zgc:113984 (Histone H3.2) in Danio rerio [Q4QRF4]

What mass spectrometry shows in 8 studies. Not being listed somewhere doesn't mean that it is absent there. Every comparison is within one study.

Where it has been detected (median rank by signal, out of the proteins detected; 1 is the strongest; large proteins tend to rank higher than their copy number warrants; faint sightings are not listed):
brain [rank 4 of 800 (1 study)]
larval trunk [rank 21 of 5700 (1 study)]
testis [rank 11 of 1100 (1 study)]
larva [rank 46 of 1300 (1 study)]
heart atrium [rank 37 of 830 (1 study)]
heart [rank 63 of 1200 (1 study)]
atrium [rank 210 of 5300 (1 study)]
ventricle [rank 300 of 5000 (1 study)]
telencephalon [rank 74 of 130 (1 study)]